UCR1-2 Cytochrome b-c1 complex subunit Rieske-2, mitochondrial in Arabidopsis thaliana

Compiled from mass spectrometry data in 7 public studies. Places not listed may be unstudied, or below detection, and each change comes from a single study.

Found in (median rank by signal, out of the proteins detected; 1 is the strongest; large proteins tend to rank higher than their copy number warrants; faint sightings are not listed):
  leaf: #910 of 3500 (4 studies, 700 to 960)
  whole plant: #2300 of 7700 (2 studies, 1600 to 3000)
  leaf epidermis (Arabidopsis thaliana with Fusarium graminearum): #1700 of 3600 (1 study)
  leaf epidermis: #1800 of 3700 (1 study)